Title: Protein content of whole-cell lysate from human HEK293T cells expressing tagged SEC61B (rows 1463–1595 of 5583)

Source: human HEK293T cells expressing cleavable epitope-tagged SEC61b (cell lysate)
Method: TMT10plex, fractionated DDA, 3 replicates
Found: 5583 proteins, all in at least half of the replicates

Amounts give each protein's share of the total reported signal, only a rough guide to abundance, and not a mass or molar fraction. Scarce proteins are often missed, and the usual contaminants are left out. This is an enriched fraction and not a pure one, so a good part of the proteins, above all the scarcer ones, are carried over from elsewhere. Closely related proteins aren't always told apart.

1463. PRKACA – cAMP-dependent protein kinase catalytic subunit alpha [P17612]: 0.012%, annotated in: cytoplasm and cell membrane
1464. MDC1 – Mediator of DNA damage checkpoint protein 1 [Q14676]: 0.012%, annotated in: nucleus and chromosome
1465. RBM26 – RNA-binding protein 26 [Q5T8P6]: 0.012%
1466. XAB2 – Pre-mRNA-splicing factor SYF1 [Q9HCS7]: 0.012%, annotated in: nucleus
1467. SEC61A2 – Protein transport protein Sec61 subunit alpha isoform 2 [Q9H9S3]: 0.012%, annotated in: endoplasmic reticulum
1468. FKBP7 – Peptidyl-prolyl cis-trans isomerase FKBP7 [Q9Y680]: 0.012%, annotated in: endoplasmic reticulum
1469. BRD3 – Bromodomain-containing protein 3 [Q15059]: 0.012%, annotated in: nucleus and chromosome
1470. LAMP1 – Lysosome-associated membrane glycoprotein 1 [P11279]: 0.012%, annotated in: lysosome and endosome membrane
1471. OPA1 – Dynamin-like GTPase OPA1, mitochondrial [O60313]: 0.012%, annotated in: mitochondrion
1472. PTPRS – Receptor-type tyrosine-protein phosphatase S [Q13332]: 0.012%, annotated in: cell membrane and cell projection
1473. UBE2V2 – Ubiquitin-conjugating enzyme E2 variant 2 [Q15819]: 0.012%
1474. AP2A2 – AP-2 complex subunit alpha-2 [O94973]: 0.012%, annotated in: cell membrane and membrane
1475. ADD1 – Alpha-adducin [P35611]: 0.012%, annotated in: cytoplasm and cytoskeleton
1476. DEK – Protein DEK [P35659]: 0.012%, annotated in: nucleus
1477. EDEM3 – ER degradation-enhancing alpha-mannosidase-like protein 3 [Q9BZQ6]: 0.012%, annotated in: endoplasmic reticulum
1478. BCCIP – BRCA2 and CDKN1A-interacting protein [Q9P287]: 0.012%, annotated in: nucleus and cytoplasm
1479. BICD2 – Protein bicaudal D homolog 2 [Q8TD16]: 0.012%, annotated in: Golgi and cytoplasm
1480. GLA – Alpha-galactosidase A [P06280]: 0.012%, annotated in: lysosome
1481. RABL6 – Rab-like protein 6 [Q3YEC7]: 0.012%, annotated in: cytoplasm and nucleus
1482. CGN – Cingulin [Q9P2M7]: 0.012%, annotated in: cell junction and tight junction
1483. HYPK – Huntingtin-interacting protein K [Q9NX55]: 0.012%, annotated in: nucleus and cytoplasm
1484. ITPRID2 – Protein ITPRID2 [P28290]: 0.012%, annotated in: cytoplasm
1485. USP14 – Ubiquitin carboxyl-terminal hydrolase 14 [P54578]: 0.012%, annotated in: cytoplasm and cell membrane
1486. TMED10 – Transmembrane emp24 domain-containing protein 10 [P49755]: 0.012%, annotated in: endoplasmic reticulum and Golgi
1487. PIP4K2C – Phosphatidylinositol 5-phosphate 4-kinase type-2 gamma [Q8TBX8]: 0.012%, annotated in: endoplasmic reticulum and cytoplasm
1488. CRACR2A – EF-hand calcium-binding domain-containing protein 4B [Q9BSW2]: 0.012%, annotated in: cytoplasm and cytoskeleton
1489. AKR7A2 – Aflatoxin B1 aldehyde reductase member 2 [O43488]: 0.012%, annotated in: mitochondrion and Golgi
1490. CHD8 – Chromodomain-helicase-DNA-binding protein 8 [Q9HCK8]: 0.012%, annotated in: nucleus
1491. BTBD2 – BTB/POZ domain-containing protein 2 [Q9BX70]: 0.012%, annotated in: cytoplasm
1492. ATRX – Transcriptional regulator ATRX [P46100]: 0.012%, annotated in: nucleus and chromosome
1493. NIPSNAP1 – Protein NipSnap homolog 1 [Q9BPW8]: 0.012%, annotated in: mitochondrion
1494. IPO11 – Importin-11 [Q9UI26]: 0.012%, annotated in: cytoplasm and nucleus
1495. GRIPAP1 – GRIP1-associated protein 1 [Q4V328]: 0.012%, annotated in: early endosome membrane and recycling endosome membrane
1496. RAB18 – Ras-related protein Rab-18 [Q9NP72]: 0.012%, annotated in: endoplasmic reticulum and Golgi
1497. POFUT2 – GDP-fucose protein O-fucosyltransferase 2 [Q9Y2G5]: 0.012%, annotated in: endoplasmic reticulum and Golgi
1498. NCDN – Neurochondrin [Q9UBB6]: 0.012%, annotated in: cytoplasm and cytosol
1499. PPP2R2A – Serine/threonine-protein phosphatase 2A 55 kDa regulatory subunit B alpha isoform [P63151]: 0.012%
1500. RPS6KA1 – Ribosomal protein S6 kinase alpha-1 [Q15418]: 0.012%, annotated in: nucleus and cytoplasm
1501. SF3B4 – Splicing factor 3B subunit 4 [Q15427]: 0.012%, annotated in: nucleus
1502. RPL3L – Ribosomal protein uL3-like [Q92901]: 0.012%
1503. MYO5A – Unconventional myosin-Va [Q9Y4I1]: 0.012%
1504. TRAPPC2L – Trafficking protein particle complex subunit 2-like protein [Q9UL33]: 0.012%, annotated in: cytoplasm and perinuclear region
1505. HK2 – Hexokinase-2 [P52789]: 0.012%, annotated in: mitochondrion and cytoplasm
1506. AP1M1 – AP-1 complex subunit mu-1 [Q9BXS5]: 0.012%, annotated in: Golgi and cytoplasmic vesicle
1507. WDR44 – WD repeat-containing protein 44 [Q5JSH3]: 0.012%, annotated in: cytoplasm and cytosol
1508. MRPS9 – Small ribosomal subunit protein uS9m [P82933]: 0.012%, annotated in: mitochondrion
1509. KIF5A – Kinesin heavy chain isoform 5A [Q12840]: 0.012%, annotated in: cytoplasm and perinuclear region
1510. BRCA2 – Breast cancer type 2 susceptibility protein [P51587]: 0.012%, annotated in: nucleus and cytoplasm
1511. RBM5 – RNA-binding protein 5 [P52756]: 0.012%, annotated in: nucleus
1512. HIBCH – 3-hydroxyisobutyryl-CoA hydrolase, mitochondrial [Q6NVY1]: 0.012%, annotated in: mitochondrion
1513. GLE1 – mRNA export factor GLE1 [Q53GS7]: 0.012%, annotated in: nucleus and cytoplasm
1514. RPS6KA2 – Ribosomal protein S6 kinase alpha-2 [Q15349]: 0.012%, annotated in: nucleus and cytoplasm
1515. PFKM – ATP-dependent 6-phosphofructokinase, muscle type [P08237]: 0.012%, annotated in: cytoplasm
1516. TEX10 – Testis-expressed protein 10 [Q9NXF1]: 0.012%, annotated in: nucleus and nucleoplasm
1517. ACACA – Acetyl-CoA carboxylase 1 [Q13085]: 0.012%, annotated in: cytoplasm and cytosol
1518. PRPF3 – U4/U6 small nuclear ribonucleoprotein Prp3 [O43395]: 0.012%, annotated in: nucleus
1519. SLC4A1AP – Kanadaptin [Q9BWU0]: 0.012%, annotated in: nucleus and cytoplasm
1520. EXOC4 – Exocyst complex component 4 [Q96A65]: 0.012%, annotated in: midbody and midbody ring
1521. DNAAF5 – Dynein axonemal assembly factor 5 [Q86Y56]: 0.012%, annotated in: cytoplasm and dynein axonemal particle
1522. AASDHPPT – L-aminoadipate-semialdehyde dehydrogenase-phosphopantetheinyl transferase [Q9NRN7]: 0.012%, annotated in: cytoplasm and cytosol
1523. NCAPG2 – Condensin-2 complex subunit G2 [Q86XI2]: 0.011%, annotated in: nucleus
1524. SPAG5 – Sperm-associated antigen 5 [Q96R06]: 0.011%, annotated in: cytoplasm and cytoskeleton
1525. VIRMA – Protein virilizer homolog [Q69YN4]: 0.011%, annotated in: nucleus and nucleoplasm
1526. HMGN1 – Non-histone chromosomal protein HMG-14 [P05114]: 0.011%, annotated in: nucleus and cytoplasm
1527. PPP1R10 – Serine/threonine-protein phosphatase 1 regulatory subunit 10 [Q96QC0]: 0.011%, annotated in: nucleus and chromosome
1528. CYFIP1 – Cytoplasmic FMR1-interacting protein 1 [Q7L576]: 0.011%, annotated in: cytoplasm and perinuclear region
1529. CTCF – Transcriptional repressor CTCF [P49711]: 0.011%, annotated in: nucleus and nucleoplasm
1530. NUP88 – Nuclear pore complex protein Nup88 [Q99567]: 0.011%, annotated in: nucleus and nuclear pore complex
1531. ARPC3 – Actin-related protein 2/3 complex subunit 3 [O15145]: 0.011%, annotated in: cytoplasm and cytoskeleton
1532. CCDC86 – Coiled-coil domain-containing protein 86 [Q9H6F5]: 0.011%, annotated in: nucleus and chromosome
1533. PELP1 – Proline-, glutamic acid- and leucine-rich protein 1 [Q8IZL8]: 0.011%, annotated in: nucleus and nucleolus
1534. SDAD1 – Protein SDA1 homolog [Q9NVU7]: 0.011%, annotated in: nucleus and nucleolus
1535. EXOSC2 – Exosome complex component RRP4 [Q13868]: 0.011%, annotated in: cytoplasm and nucleus
1536. STRN – Striatin [O43815]: 0.011%, annotated in: cytoplasm and membrane
1537. SIGMAR1 – Sigma non-opioid intracellular receptor 1 [Q99720]: 0.011%, annotated in: nucleus and cytoplasmic vesicle
1538. CSK – Tyrosine-protein kinase CSK [P41240]: 0.011%, annotated in: cytoplasm and cell membrane
1539. LPCAT1 – Lysophosphatidylcholine acyltransferase 1 [Q8NF37]: 0.011%, annotated in: endoplasmic reticulum and Golgi
1540. SARS1 – Serine--tRNA ligase, cytoplasmic [P49591]: 0.011%, annotated in: cytoplasm and nucleus
1541. COPS2 – COP9 signalosome complex subunit 2 [P61201]: 0.011%, annotated in: cytoplasm and nucleus
1542. DIMT1 – Dimethyladenosine transferase [Q9UNQ2]: 0.011%, annotated in: nucleus and nucleoplasm
1543. EWSR1 – RNA-binding protein EWS [Q01844]: 0.011%, annotated in: nucleus and cytoplasm
1544. SUGP1 – SURP and G-patch domain-containing protein 1 [Q8IWZ8]: 0.011%, annotated in: nucleus
1545. MGA – MAX gene-associated protein [Q8IWI9]: 0.011%, annotated in: nucleus
1546. NANS – N-acetylneuraminate-9-phosphate synthase [Q9NR45]: 0.011%
1547. DHX29 – ATP-dependent RNA helicase DHX29 [Q7Z478]: 0.011%, annotated in: cytoplasm
1548. COPS5 – COP9 signalosome complex subunit 5 [Q92905]: 0.011%, annotated in: cytoplasm and cytosol
1549. PHAX – Phosphorylated adapter RNA export protein [Q9H814]: 0.011%, annotated in: nucleus and nucleoplasm
1550. MICOS13 – MICOS complex subunit MIC13 [Q5XKP0]: 0.011%, annotated in: mitochondrion
1551. IMP4 – U3 small nucleolar ribonucleoprotein protein IMP4 [Q96G21]: 0.011%, annotated in: nucleus and nucleolus
1552. GLMN – Glomulin [Q92990]: 0.011%
1553. TRIP13 – Pachytene checkpoint protein 2 homolog [Q15645]: 0.011%
1554. AUP1 – Lipid droplet-regulating VLDL assembly factor AUP1 [Q9Y679]: 0.011%, annotated in: endoplasmic reticulum and lipid droplet
1555. CHP1 – Calcineurin B homologous protein 1 [Q99653]: 0.011%, annotated in: nucleus and cytoplasm
1556. RABEP1 – Rab GTPase-binding effector protein 1 [Q15276]: 0.011%, annotated in: cytoplasm and early endosome
1557. PLOD3 – Multifunctional procollagen lysine hydroxylase and glycosyltransferase LH3 [O60568]: 0.011%, annotated in: rough endoplasmic reticulum and endoplasmic reticulum
1558. STAG2 – Cohesin subunit SA-2 [Q8N3U4]: 0.011%, annotated in: nucleus and chromosome
1559. RAB5B – Ras-related protein Rab-5B [P61020]: 0.011%, annotated in: cell membrane and early endosome membrane
1560. GLUL – Glutamine synthetase [P15104]: 0.011%, annotated in: cytoplasm and cytosol
1561. TTC4 – Tetratricopeptide repeat protein 4 [O95801]: 0.011%, annotated in: nucleus and nucleoplasm
1562. NHLRC2 – NHL repeat-containing protein 2 [Q8NBF2]: 0.011%, annotated in: cytoplasm and cytosol
1563. RBM6 – RNA-binding protein 6 [P78332]: 0.011%, annotated in: nucleus
1564. INA – Alpha-internexin [Q16352]: 0.011%
1565. EIF3J – Eukaryotic translation initiation factor 3 subunit J [O75822]: 0.011%, annotated in: cytoplasm
1566. CPNE8 – Copine-8 [Q86YQ8]: 0.011%
1567. BCAS2 – Pre-mRNA-splicing factor SPF27 [O75934]: 0.011%, annotated in: nucleus and nucleolus
1568. EIF2B1 – Translation initiation factor eIF2B subunit alpha [Q14232]: 0.011%, annotated in: cytoplasm and cytosol
1569. NDUFAF4 – NADH dehydrogenase [ubiquinone] 1 alpha subcomplex assembly factor 4 [Q9P032]: 0.011%, annotated in: mitochondrion and membrane
1570. NIN – Ninein [Q8N4C6]: 0.011%, annotated in: cytoplasm and cytoskeleton
1571. DDX6 – Probable ATP-dependent RNA helicase DDX6 [P26196]: 0.011%, annotated in: cytoplasm and p-body
1572. RTRAF – RNA transcription, translation and transport factor protein [Q9Y224]: 0.011%, annotated in: nucleus and cytoplasm
1573. CHERP – Calcium homeostasis endoplasmic reticulum protein [Q8IWX8]: 0.011%, annotated in: cytoplasm and perinuclear region
1574. COMT – Catechol O-methyltransferase [P21964]: 0.011%, annotated in: cytoplasm and cell membrane
1575. AIMP2 – Aminoacyl tRNA synthase complex-interacting multifunctional protein 2 [Q13155]: 0.011%, annotated in: cytoplasm and cytosol
1576. PPP2R1B – Serine/threonine-protein phosphatase 2A 65 kDa regulatory subunit A beta isoform [P30154]: 0.011%
1577. POLR1A – DNA-directed RNA polymerase I subunit RPA1 [O95602]: 0.011%, annotated in: nucleus and nucleolus
1578. NOVA2 – RNA-binding protein Nova-2 [Q9UNW9]: 0.011%, annotated in: nucleus
1579. PGM3 – Phosphoacetylglucosamine mutase [O95394]: 0.011%
1580. ACOT1 – Acyl-coenzyme A thioesterase 1 [Q86TX2]: 0.011%, annotated in: cytoplasm and cytosol
1581. MAGED1 – Melanoma-associated antigen D1 [Q9Y5V3]: 0.011%, annotated in: cytoplasm and cell membrane
1582. ITPR3 – Inositol 1,4,5-trisphosphate-gated calcium channel ITPR3 [Q14573]: 0.011%, annotated in: endoplasmic reticulum and cytoplasmic vesicle
1583. SNRPD3 – Small nuclear ribonucleoprotein Sm D3 [P62318]: 0.011%, annotated in: cytoplasm and cytosol
1584. UBE2O – (E3-independent) E2 ubiquitin-conjugating enzyme [Q9C0C9]: 0.011%, annotated in: cytoplasm and nucleus
1585. TJP2 – Tight junction protein 2 [Q9UDY2]: 0.011%, annotated in: cell junction and adherens junction
1586. SLC25A11 – Mitochondrial 2-oxoglutarate/malate carrier protein [Q02978]: 0.011%, annotated in: mitochondrion
1587. CCDC186 – Coiled-coil domain-containing protein 186 [Q7Z3E2]: 0.011%
1588. DRG1 – Developmentally-regulated GTP-binding protein 1 [Q9Y295]: 0.011%, annotated in: nucleus and cytoplasm
1589. PDE12 – 2',5'-phosphodiesterase 12 [Q6L8Q7]: 0.011%, annotated in: mitochondrion
1590. RDH11 – Retinol dehydrogenase 11 [Q8TC12]: 0.011%, annotated in: endoplasmic reticulum
1591. ITSN2 – Intersectin-2 [Q9NZM3]: 0.011%, annotated in: cytoplasm
1592. P4HA2 – Prolyl 4-hydroxylase subunit alpha-2 [O15460]: 0.011%, annotated in: endoplasmic reticulum
1593. ADSL – Adenylosuccinate lyase [P30566]: 0.011%
1594. NUP214 – Nuclear pore complex protein Nup214 [P35658]: 0.011%, annotated in: nucleus and nuclear pore complex
1595. ZMPSTE24 – CAAX prenyl protease 1 homolog [O75844]: 0.011%, annotated in: endoplasmic reticulum and nucleus